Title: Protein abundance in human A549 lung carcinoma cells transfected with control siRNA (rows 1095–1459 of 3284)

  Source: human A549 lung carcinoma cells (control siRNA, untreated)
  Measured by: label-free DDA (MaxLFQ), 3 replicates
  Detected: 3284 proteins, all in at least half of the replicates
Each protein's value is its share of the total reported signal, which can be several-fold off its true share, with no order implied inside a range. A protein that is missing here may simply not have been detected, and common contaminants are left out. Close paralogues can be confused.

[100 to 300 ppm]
3-ketoacyl-CoA thiolase, mitochondrial (ACAA2); Acyl-coenzyme A thioesterase 9, mitochondrial (ACOT9); Alkyldihydroxyacetonephosphate synthase, peroxisomal (AGPS); Aldehyde dehydrogenase X, mitochondrial (ALDH1B1); Acidic leucine-rich nuclear phosphoprotein 32 family member E (ANP32E); Actin-related protein 2/3 complex subunit 1A (ARPC1A); Actin-related protein 2/3 complex subunit 1B (ARPC1B); Plasma membrane calcium-transporting ATPase 1 (ATP2B1); V-type proton ATPase catalytic subunit A (ATP6V1A); V-type proton ATPase subunit G 1 (ATP6V1G1); Ataxin-2-like protein (ATXN2L); BAG family molecular chaperone regulator 2 (BAG2); BRCA2 and CDKN1A-interacting protein (BCCIP); BH3-interacting domain death agonist (BID).
Ribosome biogenesis protein BOP1 (BOP1); Cell adhesion molecule 1 (CADM1); Cadherin-2 (CDH2); Cyclin-dependent kinase 5 (CDK5); Calcineurin B homologous protein 1 (CHP1); Chloride intracellular channel protein 4 (CLIC4); Methylosome subunit pICln (CLNS1A); Clathrin light chain B (CLTB); Cytosolic non-specific dipeptidase (CNDP2); 2',3'-cyclic-nucleotide 3'-phosphodiesterase (CNP); Bifunctional coenzyme A synthase (COASY); COMM domain-containing protein 3 (COMMD3); Cytochrome c oxidase copper chaperone (COX17); Cysteine-rich protein 2 (CRIP2).
Crk-like protein (CRKL); DAZ-associated protein 1 (DAZAP1); D-dopachrome decarboxylase (DDT); DnaJ homolog subfamily B member 1 (DNAJB1); DnaJ homolog subfamily C member 8 (DNAJC8); Dynamin-1-like protein (DNM1L); Dipeptidyl peptidase 3 (DPP3); Desmoplakin (DSP); Cytoplasmic dynein 1 light intermediate chain 1 (DYNC1LI1); Eukaryotic translation initiation factor 3 subunit L (EIF3L); Eukaryotic translation initiation factor 4E (EIF4E); ER membrane protein complex subunit 8 (EMC8); Emerin (EMD); FAS-associated factor 2 (FAF2).
Protein FAM50A (FAM50A); Phenylalanine--tRNA ligase alpha subunit (FARSA); NADPH:adrenodoxin oxidoreductase, mitochondrial (FDXR); Fumarate hydratase, mitochondrial (FH); Four and a half LIM domains protein 2 (FHL2); H/ACA ribonucleoprotein complex subunit 1 (GAR1); 1,4-alpha-glucan-branching enzyme (GBE1); Glycine cleavage system H protein, mitochondrial (GCSH); ATPase GET3 (GET3); Gamma-glutamylcyclotransferase (GGCT); Golgi apparatus protein 1 (GLG1); Glutaredoxin-related protein 5, mitochondrial (GLRX5); Guanine nucleotide-binding protein G(s) subunit alpha isoforms XLas (GNAS); Golgin subfamily A member 4 (GOLGA4).
Aspartate aminotransferase, cytoplasmic (GOT1); COP9 signalosome complex subunit 1 (GPS1); Progranulin (GRN); G-rich sequence factor 1 (GRSF1); Glutathione synthetase (GSS); Glutathione S-transferase kappa 1 (GSTK1); Hydroxyacyl-coenzyme A dehydrogenase, mitochondrial (HADH); Histone acetyltransferase type B catalytic subunit (HAT1); Protein HEXIM1 (HEXIM1); Signal peptide peptidase (HM13); Heterogeneous nuclear ribonucleoprotein U-like protein 2 (HNRNPUL2); Hippocalcin-like protein 1 (HPCAL1); E3 ubiquitin-protein ligase HUWE1 (HUWE1); Huntingtin-interacting protein K (HYPK).
LIM and senescent cell antigen-like-containing domain protein 1 (LIMS1); Lipoma-preferred partner (LPP); Acyl-protein thioesterase 1 (LYPLA1); Protein mago nashi homolog 2 (MAGOHB); Ensconsin (MAP7); Muscleblind-like protein 1 (MBNL1); Malignant T-cell-amplified sequence 1 (MCTS1); Calcium uniporter protein, mitochondrial (MCU); 3-mercaptopyruvate sulfurtransferase (MPST); Mitochondrial carrier homolog 2 (MTCH2); Myosin-10 (MYH10); N-alpha-acetyltransferase 10 (NAA10); N-alpha-acetyltransferase 50 (NAA50); NADH dehydrogenase [ubiquinone] iron-sulfur protein 3, mitochondrial (NDUFS3).
NADH dehydrogenase [ubiquinone] flavoprotein 2, mitochondrial (NDUFV2); Protein NipSnap homolog 1 (NIPSNAP1); Omega-amidase NIT2 (NIT2); NPC intracellular cholesterol transporter 2 (NPC2); Nuclear protein localization protein 4 homolog (NPLOC4); Sterol-4-alpha-carboxylate 3-dehydrogenase, decarboxylating (NSDHL); Nucleobindin-1 (NUCB1); Nuclear mitotic apparatus protein 1 (NUMA1); Nuclear pore complex protein Nup107 (NUP107); Nuclear pore complex protein Nup93 (NUP93); OCIA domain-containing protein 1 (OCIAD1); Polyadenylate-binding protein 4 (PABPC4); Platelet-activating factor acetylhydrolase IB subunit beta (PAFAH1B1); Lymphokine-activated killer T-cell-originated protein kinase (PBK).
Protein-L-isoaspartate(D-aspartate) O-methyltransferase (PCMT1); Phosphorylase b kinase regulatory subunit alpha, skeletal muscle isoform (PHKA1); Peptidyl-prolyl cis-trans isomerase NIMA-interacting 4 (PIN4); Pyridoxal phosphate homeostasis protein (PLPBP); Pyridoxine-5'-phosphate oxidase (PNPO); Serine/threonine-protein phosphatase PP1-gamma catalytic subunit (PPP1CC); cAMP-dependent protein kinase type I-alpha regulatory subunit (PRKAR1A); Protein arginine N-methyltransferase 5 (PRMT5); Pre-mRNA-processing factor 40 homolog A (PRPF40A); Proteasome subunit beta type-7 (PSMB7); Paraspeckle component 1 (PSPC1); Rab11 family-interacting protein 1 (RAB11FIP1); Ras-related protein Rab-18 (RAB18); mRNA export factor RAE1 (RAE1).
Ras-related protein Rap-2b (RAP2B); Retinol dehydrogenase 10 (RDH10); Receptor expression-enhancing protein 5 (REEP5); Replication protein A 32 kDa subunit (RPA2); Large ribosomal subunit protein eL42 (RPL36A); Reticulon-3 (RTN3); Secretory carrier-associated membrane protein 3 (SCAMP3); Sterol carrier protein 2 (SCP2); Succinate dehydrogenase [ubiquinone] flavoprotein subunit, mitochondrial (SDHA); SEC23-interacting protein (SEC23IP); Protein transport protein Sec31A (SEC31A); Septin-11 (SEPTIN11); Splicing factor 3A subunit 3 (SF3A3); Splicing factor 3B subunit 4 (SF3B4).
Monocarboxylate transporter 4 (SLC16A3); Structural maintenance of chromosomes protein 3 (SMC3); WD40 repeat-containing protein SMU1 (SMU1); NHP2-like protein 1 (SNU13); Sorting nexin-6 (SNX6); Sorcin (SRI); Spermidine synthase (SRM); Signal recognition particle subunit SRP54 (SRP54); Signal recognition particle subunit SRP68 (SRP68); Signal recognition particle receptor subunit beta (SRPRB); Stomatin (STOM); Transgelin (TAGLN); THO complex subunit 3 (THOC3); Transmembrane emp24 domain-containing protein 7 (TMED7).
Mitochondrial import receptor subunit TOM20 homolog (TOMM20); Mitochondrial import receptor subunit TOM70 (TOMM70); Translin (TSN); Ubiquitin-associated protein 2-like (UBAP2L); Ubiquitin carboxyl-terminal hydrolase isozyme L3 (UCHL3); Ubiquitin-fold modifier 1 (UFM1); Uridine 5'-monophosphate synthase (UMPS); Vacuolar protein sorting-associated protein 26A (VPS26A); Zinc finger CCCH-type antiviral protein 1 (ZC3HAV1).

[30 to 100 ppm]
3-ketoacyl-CoA thiolase, peroxisomal (ACAA1); Acetyl-CoA carboxylase 1 (ACACA); Acyl-coenzyme A thioesterase 2, mitochondrial (ACOT2); Cytosolic acyl coenzyme A thioester hydrolase (ACOT7); Double-stranded RNA-specific adenosine deaminase (ADAR); Arf-GAP domain and FG repeat-containing protein 1 (AGFG1); GTP:AMP phosphotransferase AK3, mitochondrial (AK3); A-kinase anchor protein 13 (AKAP13); CD166 antigen (ALCAM); 4-trimethylaminobutyraldehyde dehydrogenase (ALDH9A1); Ankyrin repeat and sterile alpha motif domain-containing protein 1B (ANKS1B); AP-2 complex subunit alpha-1 (AP2A1); V-type proton ATPase subunit B, brain isoform (ATP6V1B2); Beta-2-microglobulin (B2M); Bleomycin hydrolase (BLMH); Transcription factor BTF3 homolog 4 (BTF3L4); Calcium/calmodulin-dependent protein kinase type II subunit delta (CAMK2D); Macrophage-capping protein (CAPG); Coiled-coil domain-containing protein 124 (CCDC124); PAT complex subunit CCDC47 (CCDC47); CD151 antigen (CD151); Leukocyte surface antigen CD47 (CD47); CD99 antigen (CD99); Cell division cycle 5-like protein (CDC5L); Ceramide synthase 2 (CERS2); Chromodomain-helicase-DNA-binding protein 4 (CHD4).
Charged multivesicular body protein 4a (CHMP4A); Charged multivesicular body protein 4b (CHMP4B); Charged multivesicular body protein 5 (CHMP5); Cytoskeleton-associated protein 5 (CKAP5); Putative lipid scramblase CLPTM1 (CLPTM1); Calponin-3 (CNN3); Cytochrome c oxidase assembly factor 4 homolog, mitochondrial (COA4); COP9 signalosome complex subunit 2 (COPS2); COP9 signalosome complex subunit 3 (COPS3); Ubiquinone biosynthesis monooxygenase COQ6, mitochondrial (COQ6); Carbamoyl-phosphate synthase [ammonia], mitochondrial (CPS1); Cleavage and polyadenylation specificity factor subunit 6 (CPSF6); Cleavage stimulation factor subunit 2 (CSTF2); Catenin beta-1 (CTNNB1); Procathepsin L (CTSL); CXXC motif containing zinc binding protein (CZIB); Discoidin, CUB and LCCL domain-containing protein 2 (DCBLD2); ATP-dependent RNA helicase DDX39A (DDX39A); 2,4-dienoyl-CoA reductase [(3E)-enoyl-CoA-producing], mitochondrial (DECR1); Derlin-2 (DERL2); Dynein axonemal assembly factor 5 (DNAAF5); Developmentally-regulated GTP-binding protein 1 (DRG1); Desmoglein-2 (DSG2); Dual specificity protein phosphatase 3 (DUSP3); Cytoplasmic dynein 1 light intermediate chain 2 (DYNC1LI2); Probable rRNA-processing protein EBP2 (EBNA1BP2).
Epidermal growth factor receptor (EGFR); Eukaryotic translation initiation factor 4E-binding protein 1 (EIF4EBP1); Ribosomal RNA small subunit methyltransferase NEP1 (EMG1); Echinoderm microtubule-associated protein-like 4 (EML4); Enolase-phosphatase E1 (ENOPH1); Band 4.1-like protein 2 (EPB41L2); Protein FAM136A (FAM136A); Peptidyl-prolyl cis-trans isomerase FKBP10 (FKBP10); Fibronectin (FN1); Far upstream element-binding protein 3 (FUBP3); Putative glutamine amidotransferase-like class 1 domain-containing protein 3B, mitochondrial (GATD3B); Rab GDP dissociation inhibitor alpha (GDI1); Gem-associated protein 4 (GEMIN4); PDZ domain-containing protein GIPC1 (GIPC1); Glia maturation factor beta (GMFB); Guanine nucleotide-binding protein G(I)/G(S)/G(T) subunit beta-3 (GNB3); Glucosamine-6-phosphate deaminase 1 (GNPDA1); Golgin subfamily B member 1 (GOLGB1); Glycerol-3-phosphate dehydrogenase, mitochondrial (GPD2); Growth factor receptor-bound protein 2 (GRB2); GrpE protein homolog 1, mitochondrial (GRPEL1); Histone deacetylase 1 (HDAC1); HEAT repeat-containing protein 1 (HEATR1); Heme-binding protein 1 (HEBP1); E3 ubiquitin-protein ligase HECTD3 (HECTD3); Hepatocyte growth factor-regulated tyrosine kinase substrate (HGS).
Heterochromatin protein 1-binding protein 3 (HP1BP3); Hydroxysteroid dehydrogenase-like protein 2 (HSDL2); Protein HTATIP2 (HTATIP2); Insulin-degrading enzyme (IDE); Isopentenyl-diphosphate Delta-isomerase 1 (IDI1); Inhibitor of nuclear factor kappa-B kinase-interacting protein (IKBIP); Interferon regulatory factor 2-binding protein 2 (IRF2BP2); Integrin alpha-V (ITGAV); Lysine-specific demethylase 3B (KDM3B); Alpha-ketoglutarate dehydrogenase component 4 (KGD4); Kinesin light chain 1 (KLC1); Importin subunit alpha-5 (KPNA1); Importin subunit alpha-3 (KPNA4); Endoribonuclease LACTB2 (LACTB2); La-related protein 1 (LARP1); Mitochondrial proton/calcium exchanger protein (LETM1); Lamin-B2 (LMNB2); Leucine-rich repeat-containing protein 47 (LRRC47); Protein LSM14 homolog A (LSM14A); U6 snRNA-associated Sm-like protein LSm3 (LSM3); U6 snRNA-associated Sm-like protein LSm4 (LSM4); Putative RNA-binding protein Luc7-like 2 (LUC7L2); Microtubule-associated protein 1 light chain 3 beta 2 (MAP1LC3B2); Dual specificity mitogen-activated protein kinase kinase 4 (MAP2K4); Methionine adenosyltransferase 2 subunit beta (MAT2B); NAD-dependent malic enzyme, mitochondrial (ME2).
Alternative protein MKKS (MKKS); Large ribosomal subunit protein uL4m (MRPL4); Large ribosomal subunit protein mL49 (MRPL49); Exosome RNA helicase MTR4 (MTREX); Myeloid-derived growth factor (MYDGF); Unconventional myosin-Ib (MYO1B); N-alpha-acetyltransferase 15, NatA auxiliary subunit (NAA15); N-acetyl-D-glucosamine kinase (NAGK); Alpha-soluble NSF attachment protein (NAPA); NADH dehydrogenase [ubiquinone] iron-sulfur protein 4, mitochondrial (NDUFS4); NADH dehydrogenase [ubiquinone] iron-sulfur protein 8, mitochondrial (NDUFS8); NADH dehydrogenase [ubiquinone] flavoprotein 1, mitochondrial (NDUFV1); Nectin-2 (NECTIN2); Na(+)/H(+) exchange regulatory cofactor NHE-RF1 (NHERF1); Neurolysin, mitochondrial (NLN); Glycylpeptide N-tetradecanoyltransferase 1 (NMT1); Nucleolar complex protein 2 homolog (NOC2L); Nucleolar protein 56 (NOP56); NudC domain-containing protein 2 (NUDCD2); Nuclear pore complex protein Nup205 (NUP205); Nucleoporin Nup37 (NUP37); Nucleoporin p54 (NUP54); Ornithine aminotransferase, mitochondrial (OAT); OCIA domain-containing protein 2 (OCIAD2); Deubiquitinase OTUD6B (OTUD6B); Esterase OVCA2 (OVCA2).
Prolyl 4-hydroxylase subunit alpha-2 (P4HA2); PRKC apoptosis WT1 regulator protein (PAWR); Prenylcysteine oxidase 1 (PCYOX1); Protein RRP5 homolog (PDCD11); Serine/threonine-protein phosphatase PGAM5, mitochondrial (PGAM5); Phosphoglucomutase-1 (PGM1); PHD finger-like domain-containing protein 5A (PHF5A); D-3-phosphoglycerate dehydrogenase (PHGDH); 5'-3' exonuclease PLD3 (PLD3); Pinin (PNN); GDP-fucose protein O-fucosyltransferase 1 (POFUT1); DNA polymerase epsilon subunit 3 (POLE3); DNA-directed RNA polymerase I subunit RPA34 (POLR1G); DNA-directed RNA polymerases I, II, and III subunit RPABC3 (POLR2H); DNA-directed RNA polymerase II subunit RPB9 (POLR2I); Inorganic pyrophosphatase 2, mitochondrial (PPA2); Peptidyl-prolyl cis-trans isomerase D (PPID); Prolyl endopeptidase (PREP); Protein kinase C alpha type (PRKCA); Endothelial protein C receptor (PROCR); Phosphoribosyl pyrophosphate synthase-associated protein 2 (PRPSAP2); Protein PRRC1 (PRRC1); PC4 and SFRS1-interacting protein (PSIP1); 26S proteasome non-ATPase regulatory subunit 5 (PSMD5); 26S proteasome non-ATPase regulatory subunit 8 (PSMD8); 26S proteasome non-ATPase regulatory subunit 9 (PSMD9).
Phosphoserine phosphatase (PSPH); Serine/threonine-protein phosphatase 2A activator (PTPA); Pseudouridylate synthase 1 homolog (PUS1); Ran GTPase-activating protein 1 (RANGAP1); RNA-binding protein 25 (RBM25); ATP-dependent DNA helicase Q1 (RECQL); Oligoribonuclease, mitochondrial (REXO2); 2-iminobutanoate/2-iminopropanoate deaminase (RIDA); RNA-binding protein RO60 (RO60); Rho-associated protein kinase 2 (ROCK2); Small COPII coat GTPase SAR1B (SAR1B); Ribosome maturation protein SBDS (SBDS); Protein scribble homolog (SCRIB); Succinate dehydrogenase [ubiquinone] iron-sulfur subunit, mitochondrial (SDHB); Signal peptidase complex catalytic subunit SEC11A (SEC11A); Protein transport protein Sec24C (SEC24C); Protein transport protein Sec61 subunit alpha isoform 1 (SEC61A1); Protein transport protein Sec61 subunit gamma (SEC61G); Serpin B9 (SERPINB9); Splicing factor 3B subunit 5 (SF3B5); Splicing factor 3B subunit 6 (SF3B6); Small glutamine-rich tetratricopeptide repeat-containing protein alpha (SGTA); Electrogenic aspartate/glutamate antiporter SLC25A13, mitochondrial (SLC25A13); SWI/SNF-related matrix-associated actin-dependent regulator of chromatin subfamily A member 5 (SMARCA5); SWI/SNF complex subunit SMARCC2 (SMARCC2); Synaptosomal-associated protein 29 (SNAP29).
U2 small nuclear ribonucleoprotein B'' (SNRPB2); Small nuclear ribonucleoprotein F (SNRPF); Proto-oncogene tyrosine-protein kinase Src (SRC); Serine/arginine repetitive matrix protein 1 (SRRM1); Serrate RNA effector molecule homolog (SRRT); Sulfiredoxin-1 (SRXN1); Signal transducing adapter molecule 1 (STAM); Double-stranded RNA-binding protein Staufen homolog 1 (STAU1); Dolichyl-diphosphooligosaccharide--protein glycosyltransferase subunit STT3B (STT3B); Inactive C-alpha-formylglycine-generating enzyme 2 (SUMF2); Transcription elongation factor SPT5 (SUPT5H); Surfeit locus protein 4 (SURF4); Nesprin-1 (SYNE1); FAST kinase domain-containing protein 4 (TBRG4); Transcription elongation regulator 1 (TCERG1); Fructose-2,6-bisphosphatase TIGAR (TIGAR); Mitochondrial import inner membrane translocase subunit Tim9 (TIMM9); Transmembrane 9 superfamily member 3 (TM9SF3); Transmembrane 9 superfamily member 4 (TM9SF4); Translation machinery-associated protein 7B (TMA7B); Transportin-3 (TNPO3); Tensin-3 (TNS3); DNA topoisomerase 2-beta (TOP2B); Transformer-2 protein homolog alpha (TRA2A); Telomerase RNA component interacting RNase (TRIR); Tetratricopeptide repeat protein 1 (TTC1).
Splicing factor U2AF 35 kDa subunit (U2AF1); Ubiquitin-conjugating enzyme E2 K (UBE2K); Ubiquitin-fold modifier-conjugating enzyme 1 (UFC1); Ubiquitin recognition factor in ER-associated degradation protein 1 (UFD1); Ubiquitin carboxyl-terminal hydrolase 7 (USP7); Vacuolar protein sorting-associated protein VTA1 homolog (VTA1); WW domain-binding protein 11 (WBP11); YTH domain-containing family protein 3 (YTHDF3).